FRK (Tyrosine-protein kinase) in Gallus gallus [E1C2F6]

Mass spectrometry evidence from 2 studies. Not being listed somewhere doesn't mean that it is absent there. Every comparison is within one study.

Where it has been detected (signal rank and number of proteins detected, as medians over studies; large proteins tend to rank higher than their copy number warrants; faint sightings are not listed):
* chondrogenic micromass culture  #2500 of 5900 (1 study)

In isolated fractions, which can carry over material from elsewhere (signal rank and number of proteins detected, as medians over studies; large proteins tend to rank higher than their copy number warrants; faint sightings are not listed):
* DT40 cells, chromatin  #1600 of 5700 (1 study)

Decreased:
* day 15 vs day 1 of chondrogenic culture, in chondrogenic micromass cultures from chicken embryonic limb bud chondroprogenitor cells: 2.6-fold (n=3)